## YIF1 – Protein transport protein YIF1, Saccharomyces cerevisiae

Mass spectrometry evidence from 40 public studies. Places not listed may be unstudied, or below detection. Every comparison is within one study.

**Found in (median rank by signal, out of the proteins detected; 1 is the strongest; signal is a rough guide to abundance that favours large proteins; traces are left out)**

  cultured cells; no. 1800 of 3800 (28 studies, middle half 1400 to 2200)
  meiotic cells; no. 1700 of 2600 (1 study)

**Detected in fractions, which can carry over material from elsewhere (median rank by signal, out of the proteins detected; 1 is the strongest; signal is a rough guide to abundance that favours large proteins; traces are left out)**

  cultured cells, insoluble fraction; no. 77 of 620 (1 study)
  cultured cells, 24,000 g pellet; no. 380 of 3400 (1 study)
  cultured cells, 12,000 g pellet; no. 470 of 3600 (1 study)
  cultured cells, 6,000 g pellet; no. 590 of 4000 (1 study)
  cultured cells, 78,000 g pellet; no. 500 of 2800 (1 study)
  cultured cells, 1,000 g pellet; no. 650 of 3900 (1 study)
  cultured cells, 3,000 g pellet; no. 680 of 3900 (1 study)
  cultured cells, ER membranes, Rtn1 immunoisolation; no. 670 of 2300 (1 study)
  cultured cells, vacuolar membrane; no. 750 of 2600 (1 study)
  cultured cells, mitochondria; no. 1200 of 4100 (1 study)

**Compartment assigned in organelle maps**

  Golgi apparatus; yeast cells

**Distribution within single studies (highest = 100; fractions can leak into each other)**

  fractions of cultured cells: ER membranes, Rtn1 immunoisolation 100, carbonate-washed membranes 19, crude membranes 8, whole 4
  fractions of cultured cells: 24,000 g pellet 100, 12,000 g pellet 94, 6,000 g pellet 94, 1,000 g pellet 86, down to cytosol 3

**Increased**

  PAN3 deletion vs wild type — Saccharomyces cerevisiae cells — 1.9× (n=4)

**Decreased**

  42 °C for 60 min vs 25 °C, Hsf1-depleted Msn2/4-deleted cells — Saccharomyces cerevisiae cells — 5× (n=3)
  37 °C for 60 min vs 25 °C, Hsf1-depleted Msn2/4-deleted cells — Saccharomyces cerevisiae cells — 1.7× (n=3)
  desiccated and rehydrated soluble fraction vs total lysate — clarified lysate of Saccharomyces cerevisiae BY4742 cells from log-phase culture — 2.4× (n=3)
  oleate vs glucose as carbon source — whole cells of Saccharomyces cerevisiae strain BY4741 — 2.3× (n=4)

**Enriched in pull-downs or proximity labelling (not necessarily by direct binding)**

  ALFA-tagged Lcb1 pull-down vs untagged control pull-down — anti-ALFA pull-downs from Saccharomyces cerevisiae cells — 4.3× (n=3)
  ALFA-tagged Lcb1 lacking transmembrane helix 1 pull-down vs untagged control pull-down — anti-ALFA pull-downs from Saccharomyces cerevisiae cells — 2.2× (n=3)

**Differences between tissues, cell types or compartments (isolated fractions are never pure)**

  Elo3-isolated ER membranes vs whole cell lysate — Saccharomyces cerevisiae cells expressing Elo3 bait grown in SCD complete medium — 20× higher (n=3)
  Rtn1-isolated ER membranes vs whole cell lysate — Saccharomyces cerevisiae cells expressing Rtn1 bait grown in SCD complete medium — 17× higher (n=3)

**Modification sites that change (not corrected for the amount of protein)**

  S2 phosphorylation (P53845): nitrogen starvation vs exponential growth, wild type — Saccharomyces cerevisiae wild-type cells grown in synthetic dextrose complete medium — 1.6× lower (n=6)
  S21 phosphorylation (P53845): nitrogen starvation vs exponential growth, wild type — Saccharomyces cerevisiae wild-type cells grown in synthetic dextrose complete medium — 1.9× lower (n=6)
  T23 phosphorylation (P53845): 8 days of starvation vs exponential growth, both untreated — Saccharomyces cerevisiae cells grown in SD medium — quantified only in day 8 untreated (n=3)
  T23 phosphorylation (P53845): nitrogen starvation vs exponential growth, wild type — Saccharomyces cerevisiae wild-type cells grown in synthetic dextrose complete medium — 2.3× lower (n=6)